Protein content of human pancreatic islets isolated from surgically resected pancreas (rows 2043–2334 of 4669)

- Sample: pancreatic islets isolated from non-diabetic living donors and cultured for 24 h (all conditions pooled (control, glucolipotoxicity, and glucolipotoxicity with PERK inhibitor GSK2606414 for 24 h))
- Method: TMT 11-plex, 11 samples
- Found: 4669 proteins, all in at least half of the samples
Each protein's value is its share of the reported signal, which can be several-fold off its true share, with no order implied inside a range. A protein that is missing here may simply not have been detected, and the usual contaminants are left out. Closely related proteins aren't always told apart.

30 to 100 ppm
- ABCC1 (Multidrug resistance-associated protein 1)
- ABCC3 (ATP-binding cassette sub-family C member 3)
- ABHD14A-ACY1 (N-acyl-aliphatic-L-amino acid amidohydrolase)
- ABLIM1 (Actin binding LIM protein 1)
- ACAP2 (Arf-GAP with coiled-coil, ANK repeat and PH domain-containing protein 2)
- ACBD3 (Golgi resident protein GCP60)
- ACTL6A (Actin-like protein 6A)
- ADAM9 (Disintegrin and metalloproteinase domain-containing protein 9)
- ADSS2 (Adenylosuccinate synthetase isozyme 2)
- AGPS (Alkyldihydroxyacetonephosphate synthase, peroxisomal)
- AHCYL2 (Adenosylhomocysteinase 3)
- AIP (AH receptor-interacting protein)
- AKAP12 (A-kinase anchor protein 12)
- APOL2 (Apolipoprotein L2)
- APOO (MICOS complex subunit MIC26)
- ARAF (Serine/threonine-protein kinase A-Raf)
- ARF5 (ADP-ribosylation factor 5)
- ARHGAP17 (Rho GTPase-activating protein 17)
- ARMCX3 (Armadillo repeat-containing X-linked protein 3)
- AS3MT (Arsenite methyltransferase)
- ASH2L (Set1/Ash2 histone methyltransferase complex subunit ASH2)
- ATP1B3 (Sodium/potassium-transporting ATPase subunit beta-3)
- B3GAT3 (Galactosylgalactosylxylosylprotein 3-beta-glucuronosyltransferase 3)
- BLVRA (Biliverdin reductase A)
- BNIP1 (Vesicle transport protein SEC20)
- BOP1 (Ribosome biogenesis protein BOP1)
- BPNT2 (Golgi-resident adenosine 3',5'-bisphosphate 3'-phosphatase)
- BSG (Basigin)
- BSPRY (B box and SPRY domain-containing protein)
- BTF3L4 (Transcription factor BTF3 homolog 4)
- BUD31 (Protein BUD31 homolog)
- C11orf68 (UPF0696 protein C11orf68)
- CAPZA2 (F-actin-capping protein subunit alpha-2)
- CARHSP1 (Calcium-regulated heat-stable protein 1)
- CAVIN1 (Caveolae-associated protein 1)
- CAVIN2 (Caveolae-associated protein 2)
- CDC73 (Parafibromin)
- CDK9 (Cyclin-dependent kinase 9)
- CDS2 (Phosphatidate cytidylyltransferase 2)
- CERT1 (Ceramide transfer protein)
- CES2 (Cocaine esterase)
- CFTR (Cystic fibrosis transmembrane conductance regulator)
- CHMP2B (Charged multivesicular body protein 2b)
- CIB1 (Calcium and integrin-binding protein 1)
- COG6 (Conserved oligomeric Golgi complex subunit 6)
- COL18A1 (Collagen alpha-1(XVIII) chain)
- COPG2 (Coatomer subunit gamma-2)
- COX7A2L (Cytochrome c oxidase subunit 7A2-like, mitochondrial)
- CPE (Carboxypeptidase E)
- CSNK1A1 (Casein kinase 1 alpha 1)
- CSNK2A1 (Casein kinase II subunit alpha)
- CSTF3 (Cleavage stimulation factor subunit 3)
- CTSS (Cathepsin S)
- CTSZ (cathepsin X)
- DBNL (Drebrin-like protein)
- DCDC2 (Doublecortin domain-containing protein 2)
- DDC (Aromatic-L-amino-acid decarboxylase)
- DDX54 (ATP-dependent RNA helicase DDX54)
- DENR (Density-regulated protein)
- DHODH (Dihydroorotate dehydrogenase (quinone), mitochondrial)
- DHRS1 (Dehydrogenase/reductase SDR family member 1)
- DHRS7B (Dehydrogenase/reductase SDR family member 7B)
- DLG3 (Discs large MAGUK scaffold protein 3)
- DLGAP4 (Disks large-associated protein 4)
- DNAJC1 (DnaJ homolog subfamily C member 1)
- DNAJC10 (DnaJ homolog subfamily C member 10)
- DPAGT1 (UDP-N-acetylglucosamine--dolichyl-phosphate N-acetylglucosaminephosphotransferase)
- DPM3 (Dolichol-phosphate mannosyltransferase subunit 3)
- DPT (Dermatopontin)
- DSC2 (Desmocollin-2)
- DTD1 (D-aminoacyl-tRNA deacylase 1)
- DUSP3 (Dual specificity protein phosphatase 3)
- DUT (Deoxyuridine 5'-triphosphate nucleotidohydrolase, mitochondrial)
- DYNC1LI1 (Cytoplasmic dynein 1 light intermediate chain 1)
- E7EVH7 (Kinesin light chain)
- EBNA1BP2 (EBNA1 binding protein 2)
- EGFR (Epidermal growth factor receptor)
- EGLN1 (Egl nine homolog 1)
- EIF1 (Eukaryotic translation initiation factor 1)
- EIF2B2 (Translation initiation factor eIF2B subunit beta)
- EMG1 (Ribosomal RNA small subunit methyltransferase NEP1)
- EOGT (EGF domain-specific O-linked N-acetylglucosamine transferase)
- EPB41L4B (Band 4.1-like protein 4B)
- EPN1 (Epsin-1)
- ERH (Enhancer of rudimentary homolog)
- EXOC6 (Exocyst complex component 6)
- EXOSC6 (Exosome complex component MTR3)
- EXOSC9 (Exosome complex component RRP45)
- FAM162A (Family with sequence similarity 162 member A)
- FAM98B (Protein FAM98B)
- FMNL2 (Formin-like protein 2)
- FMR1 (Fragile X messenger ribonucleoprotein 1)
- G3BP1 (Ras GTPase-activating protein-binding protein 1)
- GAMT (Guanidinoacetate N-methyltransferase)
- GBP2 (Guanylate-binding protein 2)
- GCA (Grancalcin)
- GCLC (Glutamate--cysteine ligase)
- GIPC2 (PDZ domain-containing protein GIPC2)
- GNS (Glucosamine (N-acetyl)-6-sulfatase)
- GOLGA5 (Golgin subfamily A member 5)
- GOLIM4 (Golgi integral membrane protein 4)
- GOLPH3L (Golgi phosphoprotein 3-like)
- GRN (Progranulin)
- GUK1 (guanylate kinase)
- GYG1 (Glycogenin-1)
- H0YC42 (Tumor protein D52)
- H2AX (Histone H2AX)
- H6PD (GDH/6PGL endoplasmic bifunctional protein)
- HAX1 (HCLS1-associated protein X-1)
- HDHD2 (Haloacid dehalogenase-like hydrolase domain-containing protein 2)
- HEATR1 (HEAT repeat-containing protein 1)
- HECTD3 (E3 ubiquitin-protein ligase HECTD3)
- HK2 (Hexokinase-2)
- HMGN5 (High mobility group nucleosome-binding domain-containing protein 5)
- HPS6 (BLOC-2 complex member HPS6)
- HSPA14 (Heat shock 70 kDa protein 14)
- HTATIP2 (Protein HTATIP2)
- HTT (Huntingtin)
- IBA57 (Iron-sulfur cluster assembly factor IBA57, mitochondrial)
- IDI1 (isopentenyl-diphosphate Delta-isomerase)
- IFRD2 (Interferon-related developmental regulator 2)
- IGLC2 (Immunoglobulin lambda constant 2)
- IPO9 (Importin-9)
- KPNA1 (Importin subunit alpha-5)
- L2HGDH (L-2-hydroxyglutarate dehydrogenase, mitochondrial)
- LACTB (Serine beta-lactamase-like protein LACTB, mitochondrial)
- LAMA4 (Laminin subunit alpha-4)
- LAMTOR3 (Ragulator complex protein LAMTOR3)
- LHPP (Phospholysine phosphohistidine inorganic pyrophosphate phosphatase)
- LNPEP (Leucyl-cystinyl aminopeptidase)
- LPCAT3 (Lysophospholipid acyltransferase 5)
- LRP1 (Prolow-density lipoprotein receptor-related protein 1)
- LRPAP1 (Alpha-2-macroglobulin receptor-associated protein)
- MAIP1 (m-AAA protease-interacting protein 1, mitochondrial)
- MAN1A2 (Mannosyl-oligosaccharide 1,2-alpha-mannosidase IB)
- MBOAT7 (Membrane-bound acylglycerophosphatidylinositol O-acyltransferase MBOAT7)
- MCUR1 (Mitochondrial calcium uniporter regulator 1)
- ME1 (NADP-dependent malic enzyme)
- MGAT1 (Alpha-1,3-mannosyl-glycoprotein 2-beta-N-acetylglucosaminyltransferase)
- MIEN1 (Migration and invasion enhancer 1)
- MLYCD (Malonyl-CoA decarboxylase, mitochondrial)
- MMP7 (Matrilysin)
- MRM3 (rRNA methyltransferase 3, mitochondrial)
- MRPL43 (Large ribosomal subunit protein mL43)
- MRPS30 (Large ribosomal subunit protein mL65)
- MSH2 (DNA mismatch repair protein)
- MTA3 (Metastasis-associated protein MTA3)
- MVD (Diphosphomevalonate decarboxylase)
- MYCBP2 (RCR-type E3 ubiquitin transferase)
- MYL9 (Myosin regulatory light polypeptide 9)
- NAP1L4 (Nucleosome assembly protein 1-like 4)
- NAXD (ATP-dependent (S)-NAD(P)H-hydrate dehydratase)
- NDRG1 (Protein NDRG1)
- NDUFA10 (NADH dehydrogenase [ubiquinone] 1 alpha subcomplex subunit 10, mitochondrial)
- NDUFA6 (NADH dehydrogenase [ubiquinone] 1 alpha subcomplex subunit 6)
- NDUFS4 (NADH dehydrogenase [ubiquinone] iron-sulfur protein 4, mitochondrial)
- NDUFS5 (NADH dehydrogenase [ubiquinone] iron-sulfur protein 5)
- NDUFS6 (NADH dehydrogenase [ubiquinone] iron-sulfur protein 6, mitochondrial)
- NEMF (Ribosome quality control complex subunit NEMF)
- NFIC (Nuclear factor 1)
- NFS1 (Cysteine desulfurase)
- NMT1 (Glycylpeptide N-tetradecanoyltransferase 1)
- NOP2 (28S rRNA (cytosine(4447)-C(5))-methyltransferase)
- NT5C3A (Cytosolic 5'-nucleotidase 3A)
- NUDT4 (Diphosphoinositol polyphosphate phosphohydrolase 2)
- NUDT9 (ADP-ribose pyrophosphatase, mitochondrial)
- NUP160 (Nuclear pore complex protein Nup160)
- NUP214 (Nuclear pore complex protein Nup214)
- OAS3 (2'-5' oligoadenylate synthase)
- PAK2 (Serine/threonine-protein kinase PAK 2)
- PARP12 (Protein mono-ADP-ribosyltransferase PARP12)
- PARVA (Alpha-parvin)
- PDAP1 (28 kDa heat- and acid-stable phosphoprotein)
- PDCD10 (Programmed cell death protein 10)
- PDE12 (2',5'-phosphodiesterase 12)
- PDS5A (Sister chromatid cohesion protein PDS5 homolog A)
- PDS5B (Sister chromatid cohesion protein PDS5 homolog B)
- PFKFB2 (6-phosphofructo-2-kinase/fructose-2,6-bisphosphatase 2)
- PI4KA (Phosphatidylinositol 4-kinase alpha)
- PIK3AP1 (Phosphoinositide 3-kinase adapter protein 1)
- PIN4 (Peptidyl-prolyl cis-trans isomerase NIMA-interacting 4)
- PKN2 (Serine/threonine-protein kinase N2)
- PLBD2 (Putative phospholipase B-like 2)
- PLCB1 (1-phosphatidylinositol 4,5-bisphosphate phosphodiesterase beta-1)
- PLCB3 (1-phosphatidylinositol 4,5-bisphosphate phosphodiesterase beta-3)
- PLOD3 (Multifunctional procollagen lysine hydroxylase and glycosyltransferase LH3)
- PLVAP (Plasmalemma vesicle-associated protein)
- PM20D2 (Xaa-Arg dipeptidase)
- PNPLA6 (Patatin-like phospholipase domain-containing protein 6)
- PNPLA8 (Calcium-independent phospholipase A2-gamma)
- POFUT2 (GDP-fucose protein O-fucosyltransferase 2)
- POGLUT1 (Protein O-glucosyltransferase 1)
- PPCS (Phosphopantothenate--cysteine ligase)
- PPM1F (Protein phosphatase 1F)
- PPP2R2A (Serine/threonine-protein phosphatase 2A 55 kDa regulatory subunit B alpha isoform)
- PPP3CA (Protein phosphatase 3 catalytic subunit alpha)
- PRCP (Lysosomal Pro-X carboxypeptidase)
- PRPS2 (Ribose-phosphate pyrophosphokinase 2)
- PSMD10 (26S proteasome non-ATPase regulatory subunit 10)
- PSMD9 (26S proteasome non-ATPase regulatory subunit 9)
- PSME3 (Proteasome activator complex subunit 3)
- PTGR1 (Prostaglandin reductase 1)
- PTGR2 (Prostaglandin reductase 2)
- PTP4A2 (Protein tyrosine phosphatase type IVA 2)
- PTPN6 (Tyrosine-protein phosphatase non-receptor type 6)
- PTPRF (Receptor-type tyrosine-protein phosphatase F)
- PUM3 (Pumilio homolog 3)
- PURB (Transcriptional regulator protein Pur-beta)
- PWP2 (Periodic tryptophan protein 2 homolog)
- PYCR1 (Pyrroline-5-carboxylate reductase 1, mitochondrial)
- PYCR3 (Pyrroline-5-carboxylate reductase)
- RAB13 (Ras-related protein Rab-13)
- RAB35 (Ras-related protein Rab-35)
- RAB3GAP1 (Rab3 GTPase-activating protein catalytic subunit)
- RAB9A (Ras-related protein Rab-9A)
- RABEP2 (Rab GTPase-binding effector protein 2)
- RAP1GAP (RAP1 GTPase activating protein)
- RAP1GDS1 (Rap1 GTPase-GDP dissociation stimulator 1)
- RASEF (Ras and EF-hand domain-containing protein)
- RBBP5 (Retinoblastoma-binding protein 5)
- RBBP9 (Serine hydrolase RBBP9)
- RBM15 (RNA-binding protein 15)
- RCC1 (Regulator of chromosome condensation)
- RHOG (Rho-related GTP-binding protein RhoG)
- RICTOR (Rapamycin-insensitive companion of mTOR)
- RPAP3 (RNA polymerase II-associated protein 3)
- RRAS (Ras-related protein R-Ras)
- RTCA (RNA 3'-terminal phosphate cyclase)
- RTKN (Rhotekin)
- SAFB2 (Scaffold attachment factor B2)
- SCGN (Secretagogin)
- SEC23A (Protein transport protein Sec23A)
- SELENOF (Selenoprotein F)
- SH3GLB2 (SH3 domain containing GRB2 like, endophilin B2)
- SIAE (Sialate O-acetylesterase)
- SLC25A4 (ADP/ATP translocase 1)
- SLC25A45 (Solute carrier family 25 member 45)
- SLC27A4 (Long-chain fatty acid transport protein 4)
- SLMAP (Sarcolemma associated protein)
- SLTM (SAFB-like transcription modulator)
- SMPDL3A (Cyclic GMP-AMP phosphodiesterase SMPDL3A)
- SMU1 (WD40 repeat-containing protein SMU1)
- SNRPA1 (U2 small nuclear ribonucleoprotein A')
- SNRPD1 (Small nuclear ribonucleoprotein Sm D1)
- SNW1 (SNW domain-containing protein 1)
- SNX12 (Sorting nexin 12)
- SNX9 (Sorting nexin 9)
- SPTBN2 (Spectrin beta chain)
- ST14 (Suppressor of tumorigenicity 14 protein)
- STARD10 (START domain-containing protein 10)
- STAT5A (Signal transducer and activator of transcription 5A)
- STK24 (Serine/threonine-protein kinase 24)
- STX18 (Syntaxin-18)
- STX4 (Syntaxin-4)
- STX6 (Syntaxin-6)
- STXBP3 (Syntaxin-binding protein 3)
- SUPV3L1 (ATP-dependent RNA helicase SUPV3L1, mitochondrial)
- SYMPK (Symplekin)
- TACC1 (Transforming acidic coiled-coil-containing protein 1)
- TBC1D15 (TBC1 domain family member 15)
- TBC1D17 (TBC1 domain family member 17)
- TBC1D23 (TBC1 domain family member 23)
- TBL1XR1 (F-box-like/WD repeat-containing protein TBL1XR1)
- TBRG4 (FAST kinase domain-containing protein 4)
- TESC (Calcineurin B homologous protein 3)
- THNSL1 (Threonine synthase-like 1)
- TIPRL (TIP41-like protein)
- TMCO1 (Calcium load-activated calcium channel)
- TNPO1 (Transportin-1)
- TP53I3 (Quinone oxidoreductase PIG3)
- TPD52L2 (TPD52 like 2)
- TPM2 (Tropomyosin 2)
- TRIM47 (E3 ubiquitin-protein ligase TRIM47)
- TRIP10 (Cdc42-interacting protein 4)
- TSG101 (Tumor susceptibility gene 101 protein)
- TSR1 (Pre-rRNA-processing protein TSR1 homolog)
- TTC1 (Tetratricopeptide repeat protein 1)
- TUBB6 (Tubulin beta-6 chain)
- UBE2I (Ubiquitin conjugating enzyme E2 I)
- UBE2Q1 (Ubiquitin-conjugating enzyme E2 Q1)
- UBE2V2 (Ubiquitin-conjugating enzyme E2 variant 2)
- UTP15 (U3 small nucleolar RNA-associated protein 15 homolog)
- UTP20 (Small subunit processome component 20 homolog)
- VAPA (Vesicle-associated membrane protein-associated protein A)
- VBP1 (Prefoldin subunit 3)
- VPS11 (Vacuolar protein sorting-associated protein 11 homolog)
- VPS18 (Vacuolar protein sorting-associated protein 18 homolog)
- VPS45 (Vacuolar protein sorting 45 homolog)
- VPS51 (Vacuolar protein sorting-associated protein 51 homolog)
- WDR36 (WD repeat-containing protein 36)
- ZC3H18 (Zinc finger CCCH-type containing 18)
- ZC3HAV1 (Zinc finger CCCH-type antiviral protein 1)